Saccharomyces cerevisiae RIO2 – Serine/threonine-protein kinase RIO2 [P40160]

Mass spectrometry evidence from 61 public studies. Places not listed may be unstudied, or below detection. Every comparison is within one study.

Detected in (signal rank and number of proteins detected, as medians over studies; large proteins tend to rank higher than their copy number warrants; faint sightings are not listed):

* cultured cells  rank 1300 of 3500 (55 studies, middle half 1100 to 1700)

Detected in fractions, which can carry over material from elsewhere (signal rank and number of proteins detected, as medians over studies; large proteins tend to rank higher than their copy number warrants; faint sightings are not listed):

* cultured cells, 78,000 g pellet  rank 690 of 2800 (1 study)
* cultured cells, nucleus  rank 930 of 3400 (1 study)

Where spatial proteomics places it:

* cytosol  yeast cells

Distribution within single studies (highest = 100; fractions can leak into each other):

* fractions of cultured cells: carbonate-washed membranes 100, whole 90, crude membranes 75, ER membranes, Rtn1 immunoisolation 24
* fractions of cultured cells: 78,000 g pellet 100, cytosol 82, 1,000 g pellet 48, 24,000 g pellet 45, down to 6,000 g pellet 29

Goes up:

* 2 h recovery vs YPE growth, wild type — Saccharomyces cerevisiae cells — 1.5-fold (n=3)

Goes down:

* tunicamycin (4 h) vs untreated — wild-type Saccharomyces cerevisiae cells grown in SCD medium — 1.9-fold (n=4)
* 42 °C for 30 min vs 25 °C — soluble fraction of Saccharomyces cerevisiae cultures — 2.3-fold (n=6)
* 46 °C for 10 min vs 25 °C — soluble fraction of Saccharomyces cerevisiae cultures — 6.4-fold (n=3)
* 42 °C for 60 min vs 25 °C, wild type — Saccharomyces cerevisiae cells — 6.4-fold (n=3)
* 42 °C for 60 min vs 25 °C, Hsf1-depleted Msn2/4-deleted cells — Saccharomyces cerevisiae cells — quantified only in Mutant soluble 25C (n=3)
* Hsf1 depletion with Msn2/Msn4 deletion vs wild type, at 42 °C for 60 min — Saccharomyces cerevisiae cells — quantified only in WT soluble 42C (n=3)
* ethanol vs glucose as carbon source, wild type — Saccharomyces cerevisiae cells — 1.6-fold (n=4)

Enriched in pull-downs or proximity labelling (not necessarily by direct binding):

* eGFP-Atg8 pull-down (Ede1 AIM mutant) vs untagged control — anti-GFP pull-downs from rapamycin-treated Saccharomyces cerevisiae cells — 2.9-fold (n=4)
* Prp43-TAP pull-down vs untagged control pull-down — TAP pull-downs from Saccharomyces cerevisiae BY4741 cells grown in YPD — 43-fold (n=4)

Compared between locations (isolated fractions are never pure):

* Elo3-isolated ER membranes vs whole cell lysate — Saccharomyces cerevisiae cells expressing Elo3 bait grown in SCD complete medium — 2.6-fold lower (n=3)
* Rtn1-isolated ER membranes vs whole cell lysate — Saccharomyces cerevisiae cells expressing Rtn1 bait grown in SCD complete medium — 2.9-fold lower (n=3)

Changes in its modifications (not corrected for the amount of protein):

* S134 phosphorylation (P40160): nitrogen starvation vs exponential growth, wild type — Saccharomyces cerevisiae wild-type cells grown in synthetic dextrose complete medium — 2.1-fold lower (n=6)
* S41 phosphorylation (P40160): 8 days of starvation vs exponential growth, both untreated — Saccharomyces cerevisiae cells grown in SD medium — quantified only in day 8 untreated (n=3)